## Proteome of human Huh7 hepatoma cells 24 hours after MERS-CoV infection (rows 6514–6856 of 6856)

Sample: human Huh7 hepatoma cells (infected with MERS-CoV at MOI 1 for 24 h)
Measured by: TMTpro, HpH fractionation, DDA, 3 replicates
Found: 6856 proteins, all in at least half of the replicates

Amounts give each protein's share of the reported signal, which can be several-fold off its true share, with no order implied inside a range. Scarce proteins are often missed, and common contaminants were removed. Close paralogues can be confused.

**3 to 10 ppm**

| Gene | Accession | Name |
| --- | --- | --- |
| ABCA2 | Q9BZC7 | ATP-binding cassette sub-family A member 2 |
| ADCK1 | Q86TW2 | AarF domain-containing protein kinase 1 |
| AGGF1 | Q8N302 | Angiogenic factor with G patch and FHA domains 1 |
| ARHGEF39 | Q8N4T4 | Rho guanine nucleotide exchange factor 39 |
| ATF2 | P15336 | Cyclic AMP-dependent transcription factor ATF-2 |
| ATP6V1F | Q16864 | V-type proton ATPase subunit F |
| B3GNT8 | Q7Z7M8 | UDP-GlcNAc:betaGal beta-1,3-N-acetylglucosaminyltransferase 8 |
| B4GALT5 | O43286 | Beta-1,4-galactosyltransferase 5 |
| BRWD1 | Q9NSI6 | Bromodomain and WD repeat-containing protein 1 |
| BUB1 | O43683 | Mitotic checkpoint serine/threonine-protein kinase BUB1 |
| C3orf33 | Q6P1S2 | Protein C3orf33 |
| CD82 | P27701 | CD82 antigen |
| CDK11A | Q9UQ88 | Cyclin-dependent kinase 11A |
| CENPO | Q9BU64 | Centromere protein O |
| CEP170B | Q9Y4F5 | Centrosomal protein of 170 kDa protein B |
| CHD5 | Q8TDI0 | Chromodomain-helicase-DNA-binding protein 5 |
| COMMD9 | Q9P000 | COMM domain-containing protein 9 |
| CTAGE1 | Q96RT6 | cTAGE family member 2 |
| CYB5R4 | Q7L1T6 | Cytochrome b5 reductase 4 |
| DTNB | O60941 | Dystrobrevin beta |
| EFCAB14 | O75071 | EF-hand calcium-binding domain-containing protein 14 |
| FANCG | O15287 | Fanconi anemia group G protein |
| FBP1 | P09467 | Fructose-1,6-bisphosphatase 1 |
| GABARAPL1 | Q9H0R8 | Gamma-aminobutyric acid receptor-associated protein-like 1 |
| GGNBP2 | Q9H3C7 | Gametogenetin-binding protein 2 |
| GON4L | Q3T8J9 | GON-4-like protein |
| HDAC4 | P56524 | Histone deacetylase 4 |
| HNF4G | Q14541 | Hepatocyte nuclear factor 4-gamma |
| HOXA7 | P31268 | Homeobox protein Hox-A7 |
| INPP4A | Q96PE3 | Inositol polyphosphate-4-phosphatase type I A |
| KAT2B | Q92831 | Histone acetyltransferase KAT2B |
| L3MBTL3 | Q96JM7 | Lethal(3)malignant brain tumor-like protein 3 |
| LAMTOR5 | O43504 | Ragulator complex protein LAMTOR5 |
| LCMT2 | O60294 | tRNA wybutosine-synthesizing protein 4 |
| LDB1 | Q86U70 | LIM domain-binding protein 1 |
| MCM8 | Q9UJA3 | DNA helicase MCM8 |
| METTL26 | Q96S19 | Methyltransferase-like 26 |
| MRPS21 | P82921 | Small ribosomal subunit protein bS21m |
| MRTFA | Q969V6 | Myocardin-related transcription factor A |
| NBEAL2 | Q6ZNJ1 | Neurobeachin-like protein 2 |
| NDEL1 | Q9GZM8 | Nuclear distribution protein nudE-like 1 |
| OGDHL | Q9ULD0 | 2-oxoglutarate dehydrogenase-like, mitochondrial |
| ORM2 | P19652 | Alpha-1-acid glycoprotein 2 |
| OSBPL6 | Q9BZF3 | Oxysterol-binding protein-related protein 6 |
| PABPC1L | Q4VXU2 | Polyadenylate-binding protein 1-like |
| PARP9 | Q8IXQ6 | Protein mono-ADP-ribosyltransferase PARP9 |
| PCDHB3 | Q9Y5E6 | Protocadherin beta-3 |
| PEX2 | P28328 | Peroxisome biogenesis factor 2 |
| PGAP6 | Q9HCN3 | Post-GPI attachment to proteins factor 6 |
| PHF20L1 | A8MW92 | PHD finger protein 20-like protein 1 |
| PNPLA4 | P41247 | Patatin-like phospholipase domain-containing protein 4 |
| PTGIS | Q16647 | Prostacyclin synthase |
| RAB6B | Q9NRW1 | Ras-related protein Rab-6B |
| RB1CC1 | Q8TDY2 | RB1-inducible coiled-coil protein 1 |
| RBM41 | Q96IZ5 | RNA-binding protein 41 |
| RBPMS2 | Q6ZRY4 | RNA-binding protein with multiple splicing 2 |
| RECK | O95980 | Reversion-inducing cysteine-rich protein with Kazal motifs |
| RIPK2 | O43353 | Receptor-interacting serine/threonine-protein kinase 2 |
| RNF25 | Q96BH1 | E3 ubiquitin-protein ligase RNF25 |
| SCRN2 | Q96FV2 | Secernin-2 |
| SCYL3 | Q8IZE3 | Protein-associating with the carboxyl-terminal domain of ezrin |
| SELENOO | Q9BVL4 | Protein adenylyltransferase SelO, mitochondrial |
| SEPTIN4 | O43236 | Septin-4 |
| SLC25A33 | Q9BSK2 | Solute carrier family 25 member 33 |
| SLC25A36 | Q96CQ1 | Solute carrier family 25 member 36 |
| SMG7 | Q92540 | Nonsense-mediated mRNA decay factor SMG7 |
| SUV39H1 | O43463 | Histone-lysine N-methyltransferase SUV39H1 |
| SZRD1 | Q7Z422 | SUZ RNA-binding domain-containing |
| TBC1D22B | Q9NU19 | TBC1 domain family member 22B |
| TBC1D23 | Q9NUY8 | TBC1 domain family member 23 |
| TBC1D7 | Q9P0N9 | TBC1 domain family member 7 |
| TCP11L1 | Q9NUJ3 | T-complex protein 11-like protein 1 |
| TIPIN | Q9BVW5 | TIMELESS-interacting protein |
| TMC7 | Q7Z402 | Transmembrane channel-like protein 7 |
| TOX3 | O15405 | TOX high mobility group box family member 3 |
| TRIM16 | O95361 | Tripartite motif-containing protein 16 |
| TTC33 | Q6PID6 | Tetratricopeptide repeat protein 33 |
| UBTD1 | Q9HAC8 | Ubiquitin domain-containing protein 1 |
| UNC13A | Q9UPW8 | Protein unc-13 homolog A |
| USP4 | Q13107 | Ubiquitin carboxyl-terminal hydrolase 4 |
| VPS13D | Q5THJ4 | Intermembrane lipid transfer protein VPS13D |
| VWA1 | Q6PCB0 | von Willebrand factor A domain-containing protein 1 |
| WDR53 | Q7Z5U6 | WD repeat-containing protein 53 |
| ZBTB2 | Q8N680 | Zinc finger and BTB domain-containing protein 2 |
| ZDHHC2 | Q9UIJ5 | Palmitoyltransferase ZDHHC2 |
| ZMYM1 | Q5SVZ6 | Zinc finger MYM-type protein 1 |
| ZNF431 | Q8TF32 | Zinc finger protein 431 |
| ZNF567 | Q8N184 | Zinc finger protein 567 |
| ZNF8 | P17098 | Zinc finger protein 8 |
| ZNHIT1 | O43257 | Zinc finger HIT domain-containing protein 1 |
| ZNHIT6 | Q9NWK9 | Box C/D snoRNA protein 1 |

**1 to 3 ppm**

| Symbol | Accession | Description | Organism |
| --- | --- | --- | --- |
| ABCD4 | O14678 | Lysosomal cobalamin transporter ABCD4 | Homo sapiens |
| ACAP3 | Q96P50 | Arf-GAP with coiled-coil, ANK repeat and PH domain-containing protein 3 | Homo sapiens |
| ACTA1 | P68133 | Actin, alpha skeletal muscle | Homo sapiens |
| ADAM15 | Q13444 | Disintegrin and metalloproteinase domain-containing protein 15 | Homo sapiens |
| AGAP1 | Q9UPQ3 | Arf-GAP with GTPase, ANK repeat and PH domain-containing protein 1 | Homo sapiens |
| AGTPBP1 | Q9UPW5 | Cytosolic carboxypeptidase 1 | Homo sapiens |
| AHDC1 | Q5TGY3 | Transcription factor Gibbin | Homo sapiens |
| AIF1L | Q9BQI0 | Allograft inflammatory factor 1-like | Homo sapiens |
| AP3S2 | P59780 | AP-3 complex subunit sigma-2 | Homo sapiens |
| ASH1L | Q9NR48 | Histone-lysine N-methyltransferase ASH1L | Homo sapiens |
| ATF7 | P17544 | Cyclic AMP-dependent transcription factor ATF-7 | Homo sapiens |
| ATP12A | P54707 | Potassium-transporting ATPase alpha chain 2 | Homo sapiens |
| ATP9B | O43861 | Probable phospholipid-transporting ATPase IIB | Homo sapiens |
| BMI1 | P35226 | Polycomb complex protein BMI-1 | Homo sapiens |
| BMPR1A | P36894 | Bone morphogenetic protein receptor type-1A | Homo sapiens |
| BPIFA1 | Q9NP55 | BPI fold-containing family A member 1 | Homo sapiens |
| BRF2 | Q9HAW0 | Transcription factor IIIB 50 kDa subunit | Homo sapiens |
| BTBD1 | Q9H0C5 | BTB/POZ domain-containing protein 1 | Homo sapiens |
| BTD | P43251 | Biotinidase | Homo sapiens |
| CDC6 | Q99741 | Cell division control protein 6 homolog | Homo sapiens |
| CDCA7 | Q9BWT1 | Cell division cycle-associated protein 7 | Homo sapiens |
| CDK14 | O94921 | Cyclin-dependent kinase 14 | Homo sapiens |
| CDK16 | Q00536 | Cyclin-dependent kinase 16 | Homo sapiens |
| CDT1 | Q9H211 | DNA replication factor Cdt1 | Homo sapiens |
| CIAO3 | Q9H6Q4 | Cytosolic iron-sulfur assembly component 3 | Homo sapiens |
| CIDEB | Q9UHD4 | Lipid transferase CIDEB | Homo sapiens |
| CKS2 | P33552 | Cyclin-dependent kinases regulatory subunit 2 | Homo sapiens |
| CLSTN1 | O94985 | Calsyntenin-1 | Homo sapiens |
| CNKSR2 | Q8WXI2 | Connector enhancer of kinase suppressor of ras 2 | Homo sapiens |
| COBL | O75128 | Protein cordon-bleu | Homo sapiens |
| COMMD6 | Q7Z4G1 | COMM domain-containing protein 6 | Homo sapiens |
| COP1 | Q8NHY2 | E3 ubiquitin-protein ligase COP1 | Homo sapiens |
| CORO1A | P31146 | Coronin-1A | Homo sapiens |
| CPNE8 | Q86YQ8 | Copine-8 | Homo sapiens |
| CRBN | Q96SW2 | Protein cereblon | Homo sapiens |
| CREM | Q03060 | cAMP-responsive element modulator | Homo sapiens |
| CYP4F3 | Q08477 | Cytochrome P450 4F3 | Homo sapiens |
| DENND2B | P78524 | DENN domain-containing protein 2B | Homo sapiens |
| DEPTOR | Q8TB45 | DEP domain-containing mTOR-interacting protein | Homo sapiens |
| DUSP6 | Q16828 | Dual specificity protein phosphatase 6 | Homo sapiens |
| EBAG9 | O00559 | Receptor-binding cancer antigen expressed on SiSo cells | Homo sapiens |
| EEF1A2 | Q05639 | Elongation factor 1-alpha 2 | Homo sapiens |
| EHD3 | Q9NZN3 | EH domain-containing protein 3 | Homo sapiens |
| ENPP4 | Q9Y6X5 | Bis(5'-adenosyl)-triphosphatase ENPP4 | Homo sapiens |
| ERN1 | O75460 | Serine/threonine-protein kinase/endoribonuclease IRE1 | Homo sapiens |
| EVL | Q9UI08 | Ena/VASP-like protein | Homo sapiens |
| EXO1 | Q9UQ84 | Exonuclease 1 | Homo sapiens |
| FAM193B | Q96PV7 | Protein FAM193B | Homo sapiens |
| FAM219A | Q8IW50 | Protein FAM219A | Homo sapiens |
| FBH1 | Q8NFZ0 | F-box DNA helicase 1 | Homo sapiens |
| FBLN1 | P23142 | Fibulin-1 | Homo sapiens |
| FES | P07332 | Tyrosine-protein kinase Fes/Fps | Homo sapiens |
| FGFR3 | P22607 | Fibroblast growth factor receptor 3 | Homo sapiens |
| FIG4 | Q92562 | Polyphosphoinositide phosphatase | Homo sapiens |
| FIRRM | Q9NSG2 | FIGNL1-interacting regulator of recombination and mitosis | Homo sapiens |
| FOXA3 | P55318 | Hepatocyte nuclear factor 3-gamma | Homo sapiens |
| FOXP1 | Q9H334 | Forkhead box protein P1 | Homo sapiens |
| FUNDC1 | Q8IVP5 | FUN14 domain-containing protein 1 | Homo sapiens |
| G2E3 | Q7L622 | G2/M phase-specific E3 ubiquitin-protein ligase | Homo sapiens |
| GARRE1 | O15063 | Granule associated Rac and RHOG effector protein 1 | Homo sapiens |
| GCNT2 | Q8N0V5 | N-acetyllactosaminide beta-1,6-N-acetylglucosaminyl-transferase | Homo sapiens |
| GID4 | Q8IVV7 | Glucose-induced degradation protein 4 homolog | Homo sapiens |
| GNA14 | O95837 | Guanine nucleotide-binding protein subunit alpha-14 | Homo sapiens |
| GNB4 | Q9HAV0 | Guanine nucleotide-binding protein subunit beta-4 | Homo sapiens |
| GPANK1 | O95872 | G patch domain and ankyrin repeat-containing protein 1 | Homo sapiens |
| IFI35 | P80217 | Interferon-induced 35 kDa protein | Homo sapiens |
| IFT74 | Q96LB3 | Intraflagellar transport protein 74 homolog | Homo sapiens |
| IMPACT | Q9P2X3 | Protein IMPACT | Homo sapiens |
| INO80C | Q6PI98 | INO80 complex subunit C | Homo sapiens |
| INO80D | Q53TQ3 | INO80 complex subunit D | Homo sapiens |
| IRAK1 | P51617 | Interleukin-1 receptor-associated kinase 1 | Homo sapiens |
| IRAK2 | O43187 | Interleukin-1 receptor-associated kinase-like 2 | Homo sapiens |
| ITFG1 | Q8TB96 | T-cell immunomodulatory protein | Homo sapiens |
| KBTBD7 | Q8WVZ9 | Kelch repeat and BTB domain-containing protein 7 | Homo sapiens |
| KHDRBS3 | O75525 | KH domain-containing, RNA-binding, signal transduction-associated protein 3 | Homo sapiens |
| KLF12 | Q9Y4X4 | Krueppel-like factor 12 | Homo sapiens |
| KLF3 | P57682 | Krueppel-like factor 3 | Homo sapiens |
| KLF7 | O75840 | Krueppel-like factor 7 | Homo sapiens |
| KLHL8 | Q9P2G9 | Kelch-like protein 8 | Homo sapiens |
| LAMA4 | Q16363 | Laminin subunit alpha-4 | Homo sapiens |
| LARP1B | Q659C4 | La-related protein 1B | Homo sapiens |
| LIPG | Q9Y5X9 | Endothelial lipase | Homo sapiens |
| LLGL2 | Q6P1M3 | LLGL scribble cell polarity complex component 2 | Homo sapiens |
| LRP6 | O75581 | Low-density lipoprotein receptor-related protein 6 | Homo sapiens |
| LRP8 | Q14114 | Low-density lipoprotein receptor-related protein 8 | Homo sapiens |
| LRRC42 | Q9Y546 | Leucine-rich repeat-containing protein 42 | Homo sapiens |
| MAP3K11 | Q16584 | Mitogen-activated protein kinase kinase kinase 11 | Homo sapiens |
| MAPK6 | Q16659 | Mitogen-activated protein kinase 6 | Homo sapiens |
| MAST2 | Q6P0Q8 | Microtubule-associated serine/threonine-protein kinase 2 | Homo sapiens |
| MCTS2 | A0A3B3IRV3 | Malignant T-cell-amplified sequence 2 | Homo sapiens |
| MED13 | Q9UHV7 | Mediator of RNA polymerase II transcription subunit 13 | Homo sapiens |
| MEGF9 | Q9H1U4 | Multiple epidermal growth factor-like domains protein 9 | Homo sapiens |
| MEMO1 | Q9Y316 | Protein MEMO1 | Homo sapiens |
| MEX3D | Q86XN8 | RNA-binding protein MEX3D | Homo sapiens |
| MFHAS1 | Q9Y4C4 | Malignant fibrous histiocytoma-amplified sequence 1 | Homo sapiens |
| MID1 | O15344 | E3 ubiquitin-protein ligase Midline-1 | Homo sapiens |
| MIS18BP1 | Q6P0N0 | Mis18-binding protein 1 | Homo sapiens |
| MKNK1 | Q9BUB5 | MAP kinase-interacting serine/threonine-protein kinase 1 | Homo sapiens |
| MLLT10 | P55197 | Protein AF-10 | Homo sapiens |
| MST1R | Q04912 | Macrophage-stimulating protein receptor | Homo sapiens |
| MYCN | P04198 | N-myc proto-oncogene protein | Homo sapiens |
| MYL9 | P24844 | Myosin regulatory light polypeptide 9 | Homo sapiens |
| MYO5B | Q9ULV0 | Unconventional myosin-Vb | Homo sapiens |
| NCK2 | O43639 | Cytoplasmic protein NCK2 | Homo sapiens |
| NCS1 | P62166 | Neuronal calcium sensor 1 | Homo sapiens |
| NEDD9 | Q14511 | Enhancer of filamentation 1 | Homo sapiens |
| NFKBIL1 | Q9UBC1 | NF-kappa-B inhibitor-like protein 1 | Homo sapiens |
| NOCT | Q9UK39 | Nocturnin | Homo sapiens |
| NOTCH3 | Q9UM47 | Neurogenic locus notch homolog protein 3 | Homo sapiens |
| NPEPL1 | Q8NDH3 | Probable aminopeptidase NPEPL1 | Homo sapiens |
| NR2F1 | P10589 | COUP transcription factor 1 | Homo sapiens |
| NRDE2 | Q9H7Z3 | Nuclear exosome regulator NRDE2 | Homo sapiens |
| OIP5 | O43482 | Protein Mis18-beta | Homo sapiens |
| ORAI1 | Q96D31 | Calcium release-activated calcium channel protein 1 | Homo sapiens |
| ORMDL3 | Q8N138 | ORM1-like protein 3 | Homo sapiens |
| OSBP2 | Q969R2 | Oxysterol-binding protein 2 | Homo sapiens |
| PALMD | Q9NP74 | Palmdelphin | Homo sapiens |
| PCDHB2 | Q9Y5E7 | Protocadherin beta-2 | Homo sapiens |
| PCDHGC3 | Q9UN70 | Protocadherin gamma-C3 | Homo sapiens |
| PCGF2 | P35227 | Polycomb group RING finger protein 2 | Homo sapiens |
| PCLAF | Q15004 | PCNA-associated factor | Homo sapiens |
| PDCD7 | Q8N8D1 | Programmed cell death protein 7 | Homo sapiens |
| PFKFB3 | Q16875 | 6-phosphofructo-2-kinase/fructose-2,6-bisphosphatase 3 | Homo sapiens |
| PGK2 | P07205 | Phosphoglycerate kinase 2 | Homo sapiens |
| PGS1 | Q32NB8 | CDP-diacylglycerol--glycerol-3-phosphate 3-phosphatidyltransferase, mitochondrial | Homo sapiens |
| PJA2 | O43164 | E3 ubiquitin-protein ligase Praja-2 | Homo sapiens |
| PLCXD1 | Q9NUJ7 | PI-PLC X domain-containing protein 1 | Homo sapiens |
| PLEKHA1 | Q9HB21 | Pleckstrin homology domain-containing family A member 1 | Homo sapiens |
| PLEKHA6 | Q9Y2H5 | Pleckstrin homology domain-containing family A member 6 | Homo sapiens |
| PLPP3 | O14495 | Phospholipid phosphatase 3 | Homo sapiens |
| PLXNA2 | O75051 | Plexin-A2 | Homo sapiens |
| PLXNC1 | O60486 | Plexin-C1 | Homo sapiens |
| PNPLA8 | Q9NP80 | Calcium-independent phospholipase A2-gamma | Homo sapiens |
| POLL | Q9UGP5 | DNA polymerase lambda | Homo sapiens |
| POTEE | Q6S8J3 | POTE ankyrin domain family member E | Homo sapiens |
| PPIP5K1 | Q6PFW1 | Inositol hexakisphosphate and diphosphoinositol-pentakisphosphate kinase 1 | Homo sapiens |
| PPP1R14B | Q96C90 | Protein phosphatase 1 regulatory subunit 14B | Homo sapiens |
| PRELID1 | Q9Y255 | PRELI domain-containing protein 1, mitochondrial | Homo sapiens |
| PROC | P04070 | Vitamin K-dependent protein C | Homo sapiens |
| RAPGEF1 | Q13905 | Rap guanine nucleotide exchange factor 1 | Homo sapiens |
| RAPGEF2 | Q9Y4G8 | Rap guanine nucleotide exchange factor 2 | Homo sapiens |
| RBP5 | P82980 | Retinol-binding protein 5 | Homo sapiens |
| RFWD3 | Q6PCD5 | E3 ubiquitin-protein ligase RFWD3 | Homo sapiens |
| RFX3 | P48380 | Transcription factor RFX3 | Homo sapiens |
| RIOK3 | O14730 | Serine/threonine-protein kinase RIO3 | Homo sapiens |
| RNF220 | Q5VTB9 | E3 ubiquitin-protein ligase RNF220 | Homo sapiens |
| RPLP0P6 | Q8NHW5 | Putative ribosomal protein uL10-like | Homo sapiens |
| RPP25 | Q9BUL9 | Ribonuclease P protein subunit p25 | Homo sapiens |
| RPS4Y1 | P22090 | Small ribosomal subunit protein eS4, Y isoform 1 | Homo sapiens |
| RRAGD | Q9NQL2 | Ras-related GTP-binding protein D | Homo sapiens |
| RSBN1L | Q6PCB5 | Lysine-specific demethylase RSBN1L | Homo sapiens |
| RUSC1 | Q9BVN2 | AP-4 complex accessory subunit RUSC1 | Homo sapiens |
| SBF2 | Q86WG5 | Myotubularin-related protein 13 | Homo sapiens |
| SCNM1 | Q9BWG6 | Sodium channel modifier 1 | Homo sapiens |
| SGCE | O43556 | Epsilon-sarcoglycan | Homo sapiens |
| SGK3 | Q96BR1 | Serine/threonine-protein kinase Sgk3 | Homo sapiens |
| SHROOM3 | Q8TF72 | Protein Shroom3 | Homo sapiens |
| SIK2 | Q9H0K1 | Serine/threonine-protein kinase SIK2 | Homo sapiens |
| SLC26A11 | Q86WA9 | Sodium-independent sulfate anion transporter | Homo sapiens |
| SLC26A2 | P50443 | Sulfate transporter | Homo sapiens |
| SMAD2 | Q15796 | Mothers against decapentaplegic homolog 2 | Homo sapiens |
| SMIM8 | Q96KF7 | Small integral membrane protein 8 | Homo sapiens |
| SMYD4 | Q8IYR2 | Protein-lysine N-methyltransferase SMYD4 | Homo sapiens |
| SNX18 | Q96RF0 | Sorting nexin-18 | Homo sapiens |
| SOX6 | P35712 | Transcription factor SOX-6 | Homo sapiens |
| SPON2 | Q9BUD6 | Spondin-2 | Homo sapiens |
| SPTB | P11277 | Spectrin beta chain, erythrocytic | Homo sapiens |
| STRIP2 | Q9ULQ0 | Striatin-interacting protein 2 | Homo sapiens |
| SUGCT | Q9HAC7 | Succinyl-CoA:glutarate CoA-transferase | Homo sapiens |
| T2B9I2 | T2B9I2 | 3C-like proteinase | Middle East respiratory syndrome-related coronavirus |
| TANGO6 | Q9C0B7 | Transport and Golgi organization protein 6 homolog | Homo sapiens |
| TATDN2 | Q93075 | 3'-5' RNA nuclease TATDN2 | Homo sapiens |
| TBC1D1 | Q86TI0 | TBC1 domain family member 1 | Homo sapiens |
| TBC1D8 | O95759 | TBC1 domain family member 8 | Homo sapiens |
| TEAD4 | Q15561 | Transcriptional enhancer factor TEF-3 | Homo sapiens |
| TICRR | Q7Z2Z1 | Treslin | Homo sapiens |
| TMCC2 | O75069 | Transmembrane and coiled-coil domains protein 2 | Homo sapiens |
| TMEM62 | Q0P6H9 | Transmembrane protein 62 | Homo sapiens |
| TMEM9B | Q9NQ34 | Transmembrane protein 9B | Homo sapiens |
| TNIP2 | Q8NFZ5 | TNFAIP3-interacting protein 2 | Homo sapiens |
| TNS2 | Q63HR2 | Tensin-2 | Homo sapiens |
| TRPC4AP | Q8TEL6 | Short transient receptor potential channel 4-associated protein | Homo sapiens |
| TSC22D1 | Q15714 | TSC22 domain family protein 1 | Homo sapiens |
| TTC14 | Q96N46 | Tetratricopeptide repeat protein 14 | Homo sapiens |
| TTF2 | Q9UNY4 | Transcription termination factor 2 | Homo sapiens |
| TTN | Q8WZ42 | Titin | Homo sapiens |
| TUBAL3 | A6NHL2 | Tubulin alpha chain-like 3 | Homo sapiens |
| TULP3 | O75386 | Tubby-related protein 3 | Homo sapiens |
| UBAP1 | Q9NZ09 | Ubiquitin-associated protein 1 | Homo sapiens |
| UNC119 | Q13432 | Protein unc-119 homolog A | Homo sapiens |
| USP20 | Q9Y2K6 | Ubiquitin carboxyl-terminal hydrolase 20 | Homo sapiens |
| USP22 | Q9UPT9 | Ubiquitin carboxyl-terminal hydrolase 22 | Homo sapiens |
| USP27X | A6NNY8 | Ubiquitin carboxyl-terminal hydrolase 27 | Homo sapiens |
| VAMP2 | P63027 | Vesicle-associated membrane protein 2 | Homo sapiens |
| VPS37B | Q9H9H4 | Vacuolar protein sorting-associated protein 37B | Homo sapiens |
| WASF3 | Q9UPY6 | Actin-binding protein WASF3 | Homo sapiens |
| WASHC2C | Q9Y4E1 | WASH complex subunit 2C | Homo sapiens |
| WNK4 | Q96J92 | Serine/threonine-protein kinase WNK4 | Homo sapiens |
| YY1AP1 | Q9H869 | YY1-associated protein 1 | Homo sapiens |
| ZBED4 | O75132 | Zinc finger BED domain-containing protein 4 | Homo sapiens |
| ZEB1 | P37275 | Zinc finger E-box-binding homeobox 1 | Homo sapiens |
| ZFYVE21 | Q9BQ24 | Zinc finger FYVE domain-containing protein 21 | Homo sapiens |
| ZNF121 | P58317 | Zinc finger protein 121 | Homo sapiens |
| ZNF174 | Q15697 | Zinc finger protein 174 | Homo sapiens |
| ZNF254 | O75437 | Zinc finger protein 254 | Homo sapiens |
| ZNF260 | Q3ZCT1 | Zinc finger protein 260 | Homo sapiens |
| ZNF280D | Q6N043 | Zinc finger protein 280D | Homo sapiens |
| ZNF35 | P13682 | Zinc finger protein 35 | Homo sapiens |
| ZNF430 | Q9H8G1 | Zinc finger protein 430 | Homo sapiens |
| ZNF443 | Q9Y2A4 | Zinc finger protein 443 | Homo sapiens |
| ZNF48 | Q96MX3 | Zinc finger protein 48 | Homo sapiens |
| ZNF578 | Q96N58 | Zinc finger protein 578 | Homo sapiens |
| ZNF675 | Q8TD23 | Zinc finger protein 675 | Homo sapiens |
| ZNF703 | Q9H7S9 | Zinc finger protein 703 | Homo sapiens |

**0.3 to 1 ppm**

| Gene | Protein id | Protein name |
| --- | --- | --- |
| ACAP1 | Q15027 | Arf-GAP with coiled-coil, ANK repeat and PH domain-containing protein 1 |
| ACSM2A | Q08AH3 | Acyl-coenzyme A synthetase ACSM2A, mitochondrial |
| ARL5A | Q9Y689 | ADP-ribosylation factor-like protein 5A |
| CD14 | P08571 | Monocyte differentiation antigen CD14 |
| CTNNA2 | P26232 | Catenin alpha-2 |
| DDX4 | Q9NQI0 | Probable ATP-dependent RNA helicase DDX4 |
| DMXL1 | Q9Y485 | DmX-like protein 1 |
| ENTPD6 | O75354 | Ectonucleoside triphosphate diphosphohydrolase 6 |
| EPC2 | Q52LR7 | Enhancer of polycomb homolog 2 |
| FAM117B | Q6P1L5 | Protein FAM117B |
| FANCA | O15360 | Fanconi anemia group A protein |
| GATAD1 | Q8WUU5 | GATA zinc finger domain-containing protein 1 |
| HPS5 | Q9UPZ3 | BLOC-2 complex member HPS5 |
| ICAM2 | P13598 | Intercellular adhesion molecule 2 |
| MEF2A | Q02078 | Myocyte-specific enhancer factor 2A |
| MPLKIP | Q8TAP9 | M-phase-specific PLK1-interacting protein |
| NAALAD2 | Q9Y3Q0 | N-acetylated-alpha-linked acidic dipeptidase 2 |
| NOSTRIN | Q8IVI9 | Nostrin |
| PCDHGB6 | Q9Y5F9 | Protocadherin gamma-B6 |
| PDGFRA | P16234 | Platelet-derived growth factor receptor alpha |
| PIAS1 | O75925 | E3 SUMO-protein ligase PIAS1 |
| PIAS2 | O75928 | E3 SUMO-protein ligase PIAS2 |
| PKN1 | Q16512 | Serine/threonine-protein kinase N1 |
| POTEF | A5A3E0 | POTE ankyrin domain family member F |
| PRKAR1B | P31321 | cAMP-dependent protein kinase type I-beta regulatory subunit |
| PRKCE | Q02156 | Protein kinase C epsilon type |
| SHANK3 | Q9BYB0 | SH3 and multiple ankyrin repeat domains protein 3 |
| SLC35B1 | P78383 | Solute carrier family 35 member B1 |
| SOX5 | P35711 | Transcription factor SOX-5 |
| SPTLC2 | O15270 | Serine palmitoyltransferase 2 |
| SRGAP1 | Q7Z6B7 | SLIT-ROBO Rho GTPase-activating protein 1 |
| TGM4 | P49221 | Protein-glutamine gamma-glutamyltransferase 4 |
| TRIM3 | O75382 | Tripartite motif-containing protein 3 |
| UGT2B7 | P16662 | UDP-glucuronosyltransferase 2B7 |
| USP9Y | O00507 | Ubiquitin carboxyl-terminal hydrolase 9Y |
| ZNF624 | Q9P2J8 | Zinc finger protein 624 |
| ZNF726 | A6NNF4 | Zinc finger protein 726 |

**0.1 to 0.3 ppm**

| Gene | Accession | Protein name |
| --- | --- | --- |
| CLTCL1 | P53675 | Clathrin heavy chain 2 |